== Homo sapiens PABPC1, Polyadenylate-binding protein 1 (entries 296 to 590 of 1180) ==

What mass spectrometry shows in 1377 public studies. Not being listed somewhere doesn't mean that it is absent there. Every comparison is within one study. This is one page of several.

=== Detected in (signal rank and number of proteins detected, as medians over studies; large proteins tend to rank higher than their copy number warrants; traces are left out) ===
  A375 cells	#250 of 6000 (13 studies, middle half 120 to 350)
  colon organoids	#180 of 3300 (3 studies, 140 to 410)
  HFE cells	#130 of 1700 (1 study)
  neural stem cell spheroids	#160 of 2600 (1 study)
  KCNR cells	#300 of 8700 (1 study)
  pancreatic duct-like organoids	#230 of 5200 (2 studies, 88 to 380)
  HepG2 cells	#250 of 5800 (17 studies, middle half 160 to 410)
  CD34+ hematopoietic stem/progenitor cells	#270 of 7000 (1 study)
  SU-DIPGXIII cells	#170 of 2600 (1 study)
  HEK293 Flp-In cells	#300 of 8400 (1 study)
  SNU-C5 cells (Homo sapiens with Escherichia coli)	#310 of 9100 (1 study)
  pancreatic cancer cells	#260 of 6300 (3 studies, 220 to 260)
  RPMI-8226 cells	#220 of 4500 (2 studies, 190 to 250)
  HFF-1 cells (Homo sapiens with Monkeypox virus)	#180 of 3000 (1 study)
  induced regulatory T cells	#190 of 3500 (1 study)
  HaCaT cells	#150 of 2000 (6 studies, 130 to 200)
  placental villi	#190 of 3200 (1 study)
  HT-1080 cells	#240 of 5000 (3 studies, 220 to 300)
  TIG-3 cells	#270 of 6700 (1 study)
  NLF cells	#200 of 3600 (1 study)
  OKF6/TERT1 cells	#220 of 4100 (1 study)
  colorectal tumor	#260 of 6100 (3 studies, 260 to 380)
  ARPE-19 cells	#270 of 6600 (2 studies, 240 to 310)
  A549 cells (Homo sapiens with Severe acute respiratory syndrome coronavirus 2)	#250 of 5500 (2 studies, 210 to 290)
  CD34+ bone marrow cells	#220 of 4100 (1 study)
  internal thoracic artery endothelial cells	#190 of 3000 (1 study)
  dermal lymphatic endothelial cells	#240 of 4600 (1 study)
  mesenchymal stem cells	#240 of 4800 (4 studies, 220 to 2000)
  NUGC cells	#160 of 2200 (1 study)
  BxPC-3 cells	#200 of 3300 (3 studies, 110 to 200)
  differentiated neural progenitor cells	#270 of 5900 (1 study)
  HCA2 fibroblasts	#150 of 2000 (1 study)
  hTERT RPE-1 cells	#300 of 7100 (3 studies, 140 to 2000)
  peripheral blood leukemia cells	#260 of 5600 (3 studies, 200 to 280)
  AML cells	#260 of 5700 (3 studies, 210 to 280)
  SNU-C5 cells	#320 of 8000 (1 study)
  umbilical vein endothelial cells	#230 of 4100 (6 studies, 90 to 490)
  MDA-MB-468 cells	#260 of 5600 (5 studies, 120 to 470)
  COR-L24 cells	#330 of 8500 (1 study)
  HFF-1 cells	#220 of 4000 (3 studies, 180 to 330)
  HD-MB03 cells	#230 of 4300 (2 studies, 210 to 260)
  midbrain organoids	#240 of 4400 (2 studies, 190 to 280)
  epithelial cells	#190 of 2900 (1 study)
  AML blasts	#260 of 5000 (1 study)
  brainstem organoids	#200 of 3000 (1 study)
  HFFF-TERT fibroblasts	#300 of 6900 (2 studies, 220 to 380)
  renal proximal tubular epithelial cells	#320 of 7500 (1 study)
  renal proximal tubular epithelial cells (Homo sapiens with BK polyomavirus)	#320 of 7500 (1 study)
  A375R cells	#270 of 5600 (1 study)
  SEM cells	#330 of 8100 (1 study)
  IMR-32 cells	#210 of 3200 (1 study)
  SNU-423 cells	#300 of 6600 (1 study)
  786-O cells	#120 of 1100 (2 studies, 55 to 190)
  brain organoids (Homo sapiens with Oropouche virus)	#270 of 5200 (1 study)
  podocytes	#190 of 2700 (2 studies, 160 to 230)
  intestinal epithelial cell monolayers	#280 of 5500 (1 study)
  OMM2.3 cells	#210 of 3300 (1 study)
  SCC-25 cells	#210 of 3300 (1 study)
  SaOS-2 cells	#310 of 7000 (1 study)
  BEAS-2B cells	#270 of 5100 (2 studies, 130 to 410)
  A673 cells	#290 of 5900 (2 studies, 260 to 320)
  UPMM3 cells	#220 of 3200 (1 study)
  LN-18 cells	#180 of 2300 (1 study)
  MelJuSo cells	#270 of 5000 (2 studies, 120 to 420)
  colorectal cancer organoids	#260 of 4600 (4 studies, 220 to 380)
  HMy2.C1R cells	#340 of 7700 (1 study)
  testis	#240 of 3900 (2 studies, 160 to 320)
  THP-1 cells	#260 of 4400 (17 studies, middle half 190 to 460)
  Jurkat cells	#250 of 4000 (11 studies, middle half 160 to 490)
  JJN-3 cells	#360 of 8400 (1 study)
  iPSC-derived macrophages	#290 of 5300 (3 studies, 150 to 290)
  bronchial epithelial cells	#240 of 3700 (3 studies, 180 to 1600)
  keratinocytes	#260 of 4100 (4 studies, 110 to 590)
  iPSC-derived neuronal cells	#350 of 7600 (1 study)
  iPSC-derived cardiomyocytes	#310 of 6000 (7 studies, 280 to 570)
  spleen	#230 of 3200 (1 study)
  peripheral blood AML blasts	#300 of 5500 (1 study)
  ovarian tumor	#350 of 7700 (2 studies, 340 to 370)
  ovarian clear cell carcinoma cells	#320 of 6100 (1 study)
  WI-38 cells	#200 of 2500 (1 study)
  OCI-AML2 cells	#300 of 5200 (2 studies, 110 to 480)
  urothelial cells (Homo sapiens with BK polyomavirus)	#360 of 7500 (1 study)
  MKN45 cells	#200 of 2400 (1 study)
  HBLAK cells	#200 of 2400 (1 study)
  NALM-6 cells	#370 of 8100 (1 study)
  SK-BR-3 cells	#310 of 5600 (3 studies, 270 to 560)
  HCC827 cells	#280 of 4500 (2 studies, 92 to 460)
  melanoma	#360 of 7300 (3 studies, 190 to 560)
  cardiac fibroblasts	#210 of 2400 (1 study)
  glioblastoma cells	#250 of 3600 (5 studies, 140 to 1200)
  SK-HEP-1 cells	#250 of 3600 (1 study)
  OCI-AML3 cells	#280 of 4300 (3 studies, 120 to 640)
  MRC-5 cells	#250 of 3600 (2 studies, 180 to 330)
  iPSC-derived cardioids	#290 of 4600 (1 study)
  iPSC-derived microglia	#290 of 4800 (4 studies, 110 to 580)
  foreskin fibroblasts	#230 of 3000 (3 studies, 170 to 350)
  neural progenitor cells	#340 of 6500 (4 studies, 130 to 610)
  brain endothelial cells	#390 of 8500 (1 study)
  urothelial cells	#370 of 7500 (1 study)
  CD8+ CAR-T cells	#340 of 6400 (1 study)
  colorectal adenoma	#310 of 5200 (2 studies, 260 to 360)
  Huh7 xenograft tumor (Homo sapiens with Mus musculus)	#280 of 4400 (1 study)
  cortical organoids	#300 of 4900 (4 studies, 180 to 350)
  BeWo b30 cells	#270 of 4000 (1 study)
  MDA-MB-231-LM2 cells	#320 of 5600 (1 study)
  MDA-MB-436 cells	#180 of 1600 (1 study)
  THP-1 cells (Homo sapiens with Mycobacterium marinum)	#240 of 3100 (1 study)
  LX-2 cells	#370 of 7300 (2 studies, 340 to 400)
  bone marrow	#270 of 3800 (2 studies, 240 to 300)
  cholangiocytes	#380 of 7500 (1 study)
  ReN-derived astrocytes	#210 of 2300 (1 study)
  NCI-H292 cells	#200 of 2000 (1 study)
  MCF10A cells	#300 of 4500 (10 studies, middle half 170 to 400)
  HMEC-1 cells	#260 of 3300 (1 study)
  iPSC-derived cortical neurons	#330 of 5500 (2 studies, 260 to 410)
  myospheres	#220 of 2500 (1 study)
  Purkinje cells	#260 of 3400 (1 study)
  kidney endothelial cells	#420 of 8500 (1 study)
  oral squamous cell carcinoma	#310 of 4600 (1 study)
  UMRC-2 cells	#220 of 2400 (1 study)
  ventricular zone	#230 of 2600 (1 study)
  nasal mucosa	#290 of 4000 (1 study)
  BT12 cells	#220 of 2400 (1 study)
  H1975 cells	#250 of 3000 (1 study)
  proximal tubular epithelial cells	#370 of 6400 (1 study)
  NBL-S cells	#290 of 3900 (1 study)
  iPSC-derived midbrain progenitor cells	#380 of 6700 (1 study)
  peripheral blood mononuclear cells	#350 of 5500 (4 studies, 250 to 1000)
  Merkel cell carcinoma xenograft tumor (Homo sapiens with Mus musculus)	#480 of 11000 (1 study)
  pancreas	#280 of 3600 (6 studies, 220 to 480)
  HUVEC	#370 of 6300 (6 studies, 93 to 710)
  granulosa cells	#320 of 4600 (2 studies, 310 to 330)
  cortical plate	#240 of 2600 (1 study)
  mesangial cells	#400 of 6800 (1 study)
  colon goblet cells	#400 of 6800 (1 study)
  aortic endothelial cells	#450 of 8600 (1 study)
  patient-derived glioblastoma cells	#310 of 4100 (1 study)
  fibroblasts (Homo sapiens with Human betaherpesvirus 5)	#400 of 6900 (1 study)
  lung endothelial cells	#450 of 8500 (1 study)
  KGN cells	#320 of 4200 (2 studies, 240 to 400)
  HSC-6 cells	#280 of 3200 (1 study)
  endothelial cells	#260 of 2700 (2 studies, 190 to 320)
  induced neurons	#380 of 5900 (5 studies, 56 to 2000)
  melanoma tumor	#260 of 2700 (1 study)
  HFFF-TERT fibroblasts (Homo sapiens with Human betaherpesvirus 5)	#420 of 7000 (2 studies, 85 to 750)
  coronary artery smooth muscle cells	#300 of 3600 (2 studies, 280 to 320)
  regulatory T cells	#280 of 3100 (1 study)
  NB4 cells	#350 of 4900 (2 studies, 110 to 600)
  UPMM2 cells	#280 of 3000 (1 study)
  HFFF2 cells	#410 of 6700 (1 study)
  dermal fibroblasts	#370 of 5400 (8 studies, middle half 230 to 510)
  transplanted colon organoids	#350 of 4700 (1 study)
  OCI cells	#270 of 2900 (1 study)
  pancreatic islets	#350 of 4700 (3 studies, 180 to 360)
  skin fibroblasts	#330 of 4100 (6 studies, 160 to 830)
  iPSC-derived astrocytes	#430 of 6800 (2 studies, 190 to 660)
  HK-2 cells	#350 of 4600 (2 studies, 180 to 520)
  metastatic pancreatic ductal adenocarcinoma tumor	#430 of 7000 (1 study)
  medulla-derived Silk-Ovarioids	#120 of 580 (1 study)
  myoblasts	#230 of 2000 (1 study)
  placental villi (Homo sapiens with Zika virus)	#300 of 3200 (1 study)
  liver endothelial cells	#480 of 8400 (1 study)
  olfactory neuroepithelial cells	#280 of 2900 (1 study)
  blood outgrowth endothelial cells	#480 of 8300 (1 study)
  bone marrow stromal cells	#280 of 2800 (2 studies, 100 to 460)
  skin tumor	#420 of 6500 (1 study)
  skin-derived mast cells	#340 of 4100 (1 study)
  CD3+ T cells	#300 of 3100 (1 study)
  breast tumor	#300 of 3200 (9 studies, middle half 200 to 590)
  neuroepithelial stem cells	#300 of 3200 (1 study)
  SK-N-BE(2)-C cells	#370 of 4700 (1 study)
  Tig120 fibroblasts	#320 of 3500 (1 study)
  Huh7 cells (Homo sapiens with Zika virus)	#230 of 1800 (1 study)
  head and neck squamous cell carcinoma tumor	#520 of 9200 (1 study)
  EBC-1 cells	#380 of 5000 (2 studies, 360 to 410)
  SupT1 cells	#260 of 2300 (1 study)
  NCI-H929 cells	#510 of 8500 (1 study)
  air-liquid interface bronchial epithelial cultures (Homo sapiens with Rhinovirus C)	#240 of 1900 (1 study)
  pancreatic ductal adenocarcinoma cells	#210 of 1400 (1 study)
  mature monocyte-derived dendritic cells	#340 of 3800 (1 study)
  choroid plexus organoids	#440 of 6300 (1 study)
  primary hepatocytes	#410 of 5400 (2 studies, 400 to 420)
  liver microtissues	#200 of 1300 (1 study)
  prostate cancer organoids	#470 of 7100 (1 study)
  bone marrow leukemic blasts	#260 of 2200 (1 study)
  reticulocytes	#190 of 1200 (1 study)
  fibroblastic foci	#290 of 2700 (1 study)
  conventional CD4+ T cells	#310 of 3000 (1 study)
  adipocytes	#350 of 3700 (2 studies, 330 to 370)
  U-937 cells	#440 of 5800 (5 studies, 93 to 670)
  C3A cells	#340 of 3400 (1 study)
  NUGC-4 cells	#280 of 2300 (1 study)
  monocyte-derived mature dendritic cells	#360 of 3900 (1 study)
  3D bone model	#340 of 3300 (1 study)
  cardiac microtissue	#340 of 3300 (1 study)
  fibroblasts (Homo sapiens with Murine respirovirus)	#500 of 7300 (1 study)
  bone marrow mesenchymal stem cells	#370 of 4000 (3 studies, 260 to 640)
  intestine	#300 of 2600 (1 study)
  monocytes	#320 of 2900 (4 studies, 260 to 750)
  liver spheroids	#230 of 1500 (1 study)
  CuFi-5 cells	#360 of 3700 (1 study)
  cancer-associated fibroblasts	#490 of 6700 (2 studies, 140 to 830)
  kidney tubules	#420 of 5000 (1 study)
  striatum	#170 of 840 (1 study)
  leukemic stem/progenitor cells	#530 of 7800 (1 study)
  BJ fibroblasts	#300 of 2500 (1 study)
  cortex-derived Silk-Ovarioids	#140 of 580 (1 study)
  double-positive cells	#460 of 5800 (1 study)
  cardiac endothelial cells	#560 of 8400 (1 study)
  epidermis	#260 of 1900 (3 studies, 260 to 570)
  monocytes (Homo sapiens with Zika virus)	#330 of 2800 (1 study)
  cytotrophoblast progenitor cells	#330 of 2900 (1 study)
  hTERT-BJ-5ta fibroblasts	#300 of 2300 (1 study)
  1BR3-hTERT cells	#530 of 7400 (1 study)
  monocyte-derived mature dendritic cells (Homo sapiens with Human alphaherpesvirus 1)	#380 of 3900 (1 study)
  neurons	#470 of 5800 (1 study)
  mature monocyte-derived dendritic cells (Homo sapiens with human herpesvirus 1)	#380 of 3800 (1 study)
  induced hepatocytes	#480 of 5900 (1 study)
  CD8+ T cells	#300 of 2400 (4 studies, 87 to 950)
  lung tumor	#470 of 5700 (4 studies, 200 to 1900)
  prefrontal cortex	#450 of 5100 (2 studies, 380 to 510)
  craniopharyngioma	#380 of 3600 (1 study)
  pancreatic cancer cell lines	#370 of 3500 (1 study)
  Caki-1 cells	#260 of 1700 (2 studies, 160 to 360)
  hippocampal graft (Homo sapiens with Mus musculus)	#550 of 7600 (1 study)
  maternal-fetal contact region	#220 of 1200 (1 study)
  umbilical cord blood	#300 of 2200 (1 study)
  monocyte-derived mature dendritic cells (Homo sapiens with Human alphaherpesvirus 2)	#400 of 3900 (1 study)
  colon mucosa	#390 of 3700 (4 studies, 250 to 540)
  cerebellar white matter	#190 of 890 (1 study)
  mobilized peripheral blood CD34+ cells	#580 of 8300 (1 study)
  cancer cell lines	#520 of 6600 (1 study)
  mature monocyte-derived dendritic cells (Homo sapiens with human herpesvirus 2)	#400 of 3800 (1 study)
  gingival fibroblasts (Homo sapiens with Human alphaherpesvirus 1)	#470 of 5200 (1 study)
  diffuse intrinsic pontine glioma cells	#330 of 2600 (1 study)
  subplate	#190 of 830 (1 study)
  coronary artery endothelial cells	#360 of 3100 (3 studies, 160 to 400)
  SNU-475 cells	#210 of 1000 (1 study)
  spinal cord	#190 of 820 (1 study)
  MUTZ-3 cells	#430 of 4200 (1 study)
  giant cell tumor of bone cells	#560 of 7000 (1 study)
  hepatocytes	#430 of 4100 (3 studies, 300 to 460)
  LGG275 astrocytoma cells	#490 of 5300 (1 study)
  intrahepatic cholangiocarcinoma cell lines	#350 of 2700 (1 study)
  SGBS preadipocytes	#350 of 2600 (1 study)
  esophageal epithelium	#350 of 2500 (1 study)
  kidney organoids	#430 of 3800 (2 studies, 420 to 450)
  osteosarcoma cells	#590 of 7100 (1 study)
  gastric tumor tissue	#270 of 1500 (1 study)
  aortic smooth muscle cells	#510 of 5300 (1 study)
  skin	#400 of 3200 (12 studies, middle half 330 to 520)
  pancreatic stellate cells	#360 of 2600 (2 studies, 140 to 590)
  medial ganglionic eminence	#200 of 760 (1 study)
  ascending colon	#340 of 2300 (1 study)
  liver	#500 of 4700 (19 studies, middle half 440 to 660)
  chronic lymphocytic leukemia cells	#450 of 3800 (3 studies, 260 to 2400)
  placenta barrier model	#610 of 7000 (1 study)
  upper respiratory tract swabs (Homo sapiens with Severe acute respiratory syndrome coronavirus 2)	#250 of 1200 (1 study)
  skeletal muscle myotubes	#420 of 3300 (1 study)
  lung airway cells	#280 of 1500 (1 study)
  intermediate monocytes	#470 of 4100 (1 study)
  motor cortex	#410 of 3000 (1 study)
  endometrium	#460 of 4000 (1 study)
  intervertebral disc (Homo sapiens with Mycobacterium tuberculosis)	#280 of 1400 (1 study)
  dorsal subventricular zone	#210 of 770 (1 study)
  differentiated neurons	#420 of 3200 (1 study)
  articular chondrocytes	#630 of 7200 (1 study)
  hair shaft	#160 of 440 (2 studies, 130 to 180)
  uterine fluid	#370 of 2400 (1 study)
  paraganglioma	#440 of 3500 (1 study)
  H1944 cells	#390 of 2700 (1 study)
  fibroblasts	#580 of 5700 (6 studies, 99 to 850)
  THP-1 macrophages	#530 of 4800 (8 studies, middle half 450 to 590)
  lateral ganglionic eminence	#210 of 770 (1 study)
  synovial fibroblasts	#360 of 2200 (3 studies, 160 to 690)
  T cells	#490 of 4000 (5 studies, 240 to 930)
  THP-1 macrophages (Homo sapiens with Vaccinia virus)	#660 of 7200 (1 study)
  gingival epithelial cells	#260 of 1100 (1 study)
  breast	#510 of 4200 (4 studies, 270 to 850)
  glomerulus	#320 of 1700 (4 studies, 240 to 1800)
  adrenal gland	#640 of 6300 (3 studies, 590 to 890)
  intervertebral disc	#300 of 1400 (1 study)
  Caki-2 cells	#240 of 910 (1 study)
  Huh-7 Lunet cells	#420 of 2700 (1 study)
  SUIT-2.028 cells	#340 of 1700 (1 study)
  cardiac organoids	#580 of 5000 (2 studies, 550 to 610)
  Huh7 cells (Homo sapiens with Dengue virus)	#350 of 1800 (1 study)
  HEK293T cells (Homo sapiens with Human immunodeficiency virus 2)	#240 of 820 (1 study)
  iris	#440 of 2800 (1 study)
  HEK293T cells (Homo sapiens with Human immunodeficiency virus 1)	#240 of 800 (1 study)
  K029A cells	#690 of 6600 (1 study)
  Calu-3 cells	#730 of 7400 (2 studies, 350 to 1100)
  iPSC-derived neural cells	#770 of 8300 (1 study)
  epidermal keratinocytes	#460 of 2900 (3 studies, 240 to 590)
  distal colon	#340 of 1600 (1 study)